== Protein content of a commercial pregnant mare serum gonadotropin preparation (horse), product A ==

Pregnant mare serum gonadotropin (PMSG) is equine chorionic gonadotropin (eCG), a glycoprotein hormone used in livestock breeding to synchronise and induce oestrus. Commercial PMSG is only crudely purified from the serum of pregnant mares, so the product carries other serum proteins along with the hormone. eCG is a heterodimer of a common glycoprotein hormone alpha chain and a beta chain encoded in the horse by the LH beta gene, which is why it is listed as lutropin/choriogonadotropin subunit beta. This page profiles one commercial product digested and analysed by LC-MS/MS.

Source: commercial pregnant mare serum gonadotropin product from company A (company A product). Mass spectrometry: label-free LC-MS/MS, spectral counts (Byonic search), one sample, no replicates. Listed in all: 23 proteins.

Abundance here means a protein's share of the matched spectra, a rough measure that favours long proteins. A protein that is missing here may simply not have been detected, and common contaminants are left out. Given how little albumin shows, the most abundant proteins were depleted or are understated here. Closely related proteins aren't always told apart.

rank	gene name	protein name	share (%)
1	AHSG	Alpha-2-HS-glycoprotein	39
2	A2M	Alpha-2-macroglobulin	3.5
3	HBA	Hemoglobin subunit alpha	2.8
4	ENPP5	Ectonucleotide pyrophosphatase/phosphodiesterase family member 5	2.5
5	SERPING1	Serpin family G member 1	2.5
6	SELL	Selectin L	2.1
7	ALB	Albumin	2.1
8	csf1R	Macrophage colony-stimulating factor 1 receptor	2.1
9	SERPINA1	Serpin family A member 1	2.1
10	TCN1	Transcobalamin 1	1.8
11	ICAM1	Intercellular adhesion molecule 1	1.8
12	HPX	Hemopexin	1.4
13	LHB	Lutropin/choriogonadotropin subunit beta	1.4
14	ITIH1	Inter-alpha-trypsin inhibitor heavy chain H1	1.4
15	TTR	Transthyretin	1.1
16	A0A3Q2L5F0	Sushi domain-containing protein	1.1
17	hrg	Histidine-rich glycoprotein	1.1
18	TF	Serotransferrin	1.1
19	TGOLN2	Trans-golgi network protein 2	1.1
20	Spi2-14	Alpha-1-antitrypsin	1.1
21	MERTK	Tyrosine-protein kinase Mer	1.1
22	Spi2-5	Alpha-1-antitrypsin	1.1
23	P38029	Alpha-1-antiproteinase 2	1.1

Fetuin-A (AHSG) dominates this preparation, well ahead of albumin, with serum protease inhibitors such as alpha-2-macroglobulin, C1 inhibitor (SERPING1) and alpha-1-antitrypsin forms also prominent. The hormone's beta subunit (LHB) is detected but is a minor part of the spectra. This is a partially purified product, not whole serum, so the protein mix reflects the manufacturer's purification more than the composition of mare blood.